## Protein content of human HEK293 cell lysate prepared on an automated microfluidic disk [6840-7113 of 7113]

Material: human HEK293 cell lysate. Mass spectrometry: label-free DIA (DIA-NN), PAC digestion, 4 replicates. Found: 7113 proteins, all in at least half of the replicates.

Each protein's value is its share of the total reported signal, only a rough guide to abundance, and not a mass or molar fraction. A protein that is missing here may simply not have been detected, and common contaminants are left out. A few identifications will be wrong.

* SEC11C: 2.4 ppm
* CYP2S1: 2.4 ppm
* TAF1B: 2.4 ppm
* SNX21: 2.4 ppm
* DNAJB5: 2.4 ppm
* DNAJC6: 2.4 ppm
* PCGF5: 2.4 ppm
* EVL: 2.4 ppm
* CELSR2: 2.4 ppm
* APEX2: 2.4 ppm
* SMCR8: 2.4 ppm
* SLC17A5: 2.4 ppm
* MT-ND4: 2.4 ppm
* EXT2: 2.4 ppm
* PPM1H: 2.4 ppm
* CEP95: 2.4 ppm
* ZBTB24: 2.4 ppm
* PSEN1: 2.3 ppm
* IFNGR1: 2.3 ppm
* FANCB: 2.3 ppm
* EYA4: 2.3 ppm
* B3GALT6: 2.3 ppm
* CLK1: 2.3 ppm
* MYO5C: 2.3 ppm
* FBXO4: 2.3 ppm
* TADA2A: 2.3 ppm
* GNPDA2: 2.3 ppm
* CYBC1: 2.3 ppm
* B4GALT7: 2.3 ppm
* GTF3C6: 2.3 ppm
* SFMBT2: 2.2 ppm
* NOMO3: 2.2 ppm
* PKIA: 2.2 ppm
* DPP8: 2.2 ppm
* LGALS3BP: 2.2 ppm
* FAM174A: 2.2 ppm
* NFKBIE: 2.2 ppm
* PITPNM1: 2.2 ppm
* NR2C1: 2.2 ppm
* KCTD20: 2.2 ppm
* SPG11: 2.2 ppm
* NFIC: 2.2 ppm
* PANK3: 2.2 ppm
* PPFIBP2: 2.2 ppm
* FAM86C2P: 2.1 ppm
* HDAC5: 2.1 ppm
* ZNF189: 2.1 ppm
* IFT122: 2.1 ppm
* DIRAS1: 2.1 ppm
* EEPD1: 2.1 ppm
* CHFR: 2.1 ppm
* TPST1: 2.1 ppm
* MBNL3: 2.1 ppm
* SH3BP5: 2.1 ppm
* TRIM21: 2.1 ppm
* AP1S3: 2.1 ppm
* PPP1R12B: 2.1 ppm
* SAMD11: 2.1 ppm
* RNF4: 2.1 ppm
* HDAC7: 2 ppm
* SIAE: 2 ppm
* COMMD10: 2 ppm
* MEIS2: 2 ppm
* ZNF292: 2 ppm
* RAD54L: 2 ppm
* FERRY3: 2 ppm
* RMI1: 2 ppm
* RUNDC1: 2 ppm
* STAT6: 2 ppm
* NDUFAF6: 2 ppm
* ZNF646: 2 ppm
* CCHCR1: 2 ppm
* BICC1: 2 ppm
* NQO1: 1.9 ppm
* ABHD6: 1.9 ppm
* ITPKC: 1.9 ppm
* MARK2: 1.9 ppm
* RBM47: 1.9 ppm
* RHOB: 1.9 ppm
* AFAP1: 1.9 ppm
* PACC1: 1.9 ppm
* ETV6: 1.9 ppm
* ENTR1: 1.9 ppm
* ZNF536: 1.9 ppm
* CAPN5: 1.9 ppm
* FHOD3: 1.9 ppm
* CDX2: 1.9 ppm
* TSHZ1: 1.9 ppm
* DCUN1D4: 1.9 ppm
* PHLDA3: 1.9 ppm
* ROR2: 1.8 ppm
* MAP3K3: 1.8 ppm
* SS18L1: 1.8 ppm
* SLC25A40: 1.8 ppm
* PRKAB2: 1.8 ppm
* C3orf33: 1.8 ppm
* MAN2C1: 1.8 ppm
* ZEB1: 1.8 ppm
* STAT3: 1.8 ppm
* RASSF2: 1.8 ppm
* ASPM: 1.8 ppm
* B4GALT3: 1.8 ppm
* PLCL2: 1.8 ppm
* USP30: 1.8 ppm
* GEMIN7: 1.8 ppm
* AMDHD2: 1.8 ppm
* MSMO1: 1.8 ppm
* NUDT2: 1.8 ppm
* HELB: 1.8 ppm
* CSPG4: 1.8 ppm
* CNNM2: 1.8 ppm
* SLC67A1: 1.7 ppm
* BNIP2: 1.7 ppm
* UGT8: 1.7 ppm
* SLF2: 1.7 ppm
* CACNB3: 1.7 ppm
* ARHGAP39: 1.7 ppm
* JMJD1C: 1.7 ppm
* C2CD2L: 1.7 ppm
* COL2A1: 1.7 ppm
* CSNK1G1: 1.7 ppm
* FAM83G: 1.7 ppm
* SNX33: 1.7 ppm
* ENTPD7: 1.7 ppm
* NDST1: 1.6 ppm
* PEX26: 1.6 ppm
* HOMER3: 1.6 ppm
* DPH6: 1.6 ppm
* PLXNA2: 1.6 ppm
* NPTX1: 1.6 ppm
* ALKBH2: 1.6 ppm
* COBL: 1.6 ppm
* MSL3: 1.6 ppm
* PKP1: 1.6 ppm
* SIPA1L3: 1.5 ppm
* RGPD1: 1.5 ppm
* MFSD3: 1.5 ppm
* BDP1: 1.5 ppm
* DOT1L: 1.5 ppm
* ABCG2: 1.5 ppm
* B4GALT4: 1.5 ppm
* YDJC: 1.5 ppm
* MGAT4B: 1.5 ppm
* CENPN: 1.5 ppm
* LIMK1: 1.5 ppm
* SNAP91: 1.4 ppm
* RWDD2B: 1.4 ppm
* AGPAT4: 1.4 ppm
* SMURF2: 1.4 ppm
* PPM1L: 1.4 ppm
* ANKRD16: 1.4 ppm
* CEP120: 1.4 ppm
* SIPA1L2: 1.3 ppm
* MTRF1: 1.3 ppm
* MET: 1.3 ppm
* SEC14L1: 1.3 ppm
* SDK1: 1.3 ppm
* C14orf119: 1.3 ppm
* CPM: 1.3 ppm
* SEC22A: 1.3 ppm
* PGAP4: 1.3 ppm
* DIS3L: 1.3 ppm
* RGS19: 1.3 ppm
* SLC15A4: 1.3 ppm
* DEFA1: 1.3 ppm
* EXTL2: 1.3 ppm
* MANBA: 1.3 ppm
* UEVLD: 1.3 ppm
* C6orf89: 1.3 ppm
* SALL3: 1.3 ppm
* FOXN3: 1.3 ppm
* PPIP5K1: 1.3 ppm
* SLX4IP: 1.2 ppm
* DOCK9: 1.2 ppm
* EN2: 1.2 ppm
* DUSP22: 1.2 ppm
* ADGRE5: 1.2 ppm
* DCLRE1B: 1.2 ppm
* PRKCH: 1.2 ppm
* TTC17: 1.2 ppm
* ZNF451: 1.2 ppm
* KANSL1: 1.2 ppm
* TBC1D8B: 1.2 ppm
* SLC25A23: 1.2 ppm
* KCNAB2: 1.2 ppm
* OSBP2: 1.2 ppm
* TESK2: 1.2 ppm
* MAN2B2: 1.2 ppm
* PPCDC: 1.1 ppm
* GRID1: 1.1 ppm
* TTYH3: 1.1 ppm
* SEMA4C: 1.1 ppm
* SLC35F2: 1.1 ppm
* CAMK2B: 1.1 ppm
* TROAP: 1.1 ppm
* KIF18A: 1.1 ppm
* YAE1: 1.1 ppm
* NEO1: 1.1 ppm
* KCTD7: 1.1 ppm
* ASB1: 1.1 ppm
* SERAC1: 1.1 ppm
* ESRRG: 1.1 ppm
* BBS7: 1.1 ppm
* ANKRD44: 1 ppm
* TTC39A: 1 ppm
* CNST: 1 ppm
* LPIN2: 1 ppm
* S100A14: 1 ppm
* SNX13: 1 ppm
* CDK18: 1 ppm
* TMEM259: 1 ppm
* SASH1: 1 ppm
* RAB43: 1 ppm
* ARID5B: 1 ppm
* GUCY1B1: 1 ppm
* CNTNAP1: 1 ppm
* KDELR3: 0.99 ppm
* MACIR: 0.99 ppm
* TMPPE: 0.99 ppm
* PCGF2: 0.98 ppm
* C2CD3: 0.98 ppm
* KIF13A: 0.98 ppm
* SLFN5: 0.96 ppm
* RGS12: 0.95 ppm
* AMER1: 0.93 ppm
* GNA12: 0.91 ppm
* FOXF2: 0.9 ppm
* TTC3: 0.89 ppm
* CES2: 0.89 ppm
* ASB6: 0.87 ppm
* FAM53C: 0.87 ppm
* CD109: 0.85 ppm
* YAF2: 0.83 ppm
* PGPEP1: 0.82 ppm
* MTURN: 0.82 ppm
* SMYD2: 0.81 ppm
* MLX: 0.81 ppm
* STARD5: 0.81 ppm
* APH1A: 0.81 ppm
* SIMC1: 0.79 ppm
* STARD13: 0.78 ppm
* PLXNA3: 0.78 ppm
* RXRA: 0.76 ppm
* AP4B1: 0.75 ppm
* PDSS1: 0.74 ppm
* GREB1L: 0.72 ppm
* TXNL4B: 0.72 ppm
* CLN3: 0.7 ppm
* AP5B1: 0.7 ppm
* GSDMA: 0.66 ppm
* PI4K2B: 0.66 ppm
* SULT1A3: 0.66 ppm
* GPR50: 0.66 ppm
* SERPINE2: 0.65 ppm
* GRK3: 0.65 ppm
* SPTB: 0.62 ppm
* FLT4: 0.61 ppm
* ZNF217: 0.59 ppm
* SPHK2: 0.59 ppm
* RECK: 0.55 ppm
* MFSD8: 0.49 ppm
* EIF4E3: 0.49 ppm
* DEPDC7: 0.48 ppm
* TBC1D7: 0.47 ppm
* SPON1: 0.44 ppm
* RAD51D: 0.43 ppm
* MBTPS1: 0.43 ppm
* CCM2: 0.41 ppm
* PANX1: 0.4 ppm
* SLC25A35: 0.3 ppm
* TERF1: 0.2 ppm
* SLC44A2: 0.19 ppm
* DAPK1: 0.16 ppm
* TXNIP: 0.084 ppm